RHTO_04769 (Large ribosomal subunit protein uL23m), Rhodotorula toruloides

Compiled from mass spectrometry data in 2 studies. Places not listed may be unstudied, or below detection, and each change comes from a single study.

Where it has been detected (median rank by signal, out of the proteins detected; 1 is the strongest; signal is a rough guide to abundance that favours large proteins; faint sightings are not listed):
* cultured cells	#1100 of 3000 (2 studies, 1000 to 1100)

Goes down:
* xylose vs glucose as sole carbon source — Rhodotorula toruloides CBS 14 cells grown in batch bioreactor cultures under nitrogen limitation — 1.8× (n=3)
* 168 h late stationary phase vs 48 h exponential phase — Rhodotorula toruloides cells grown on xylose in batch bioreactors — 1.7× (n=3)